CCN3 – CCN family member 3 in Macaca mulatta

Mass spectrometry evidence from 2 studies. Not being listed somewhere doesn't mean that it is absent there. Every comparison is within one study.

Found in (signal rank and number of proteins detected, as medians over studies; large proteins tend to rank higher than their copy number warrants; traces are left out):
pituitary gland; #120 of 7200 (1 study)
aortic arch; #800 of 4800 (1 study)
carotid artery; #1300 of 4500 (1 study)
femoral artery; #1900 of 3500 (1 study)
adrenal gland; #4600 of 7100 (1 study)

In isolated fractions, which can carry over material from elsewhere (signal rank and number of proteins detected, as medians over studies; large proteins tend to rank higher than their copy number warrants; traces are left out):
amniotic fluid, depleted of abundant proteins; #320 of 1300 (1 study)

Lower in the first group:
albumin-depleted amniotic fluid from pregnant rhesus macaques; gestation day 110 vs day 85: 2.2× (n=7)
albumin-depleted amniotic fluid from pregnant rhesus macaques; gestation day 135 vs day 85: 3.9× (n=7)
albumin-depleted amniotic fluid from pregnant rhesus macaques; gestation day 135 vs day 110: 1.9× (n=7)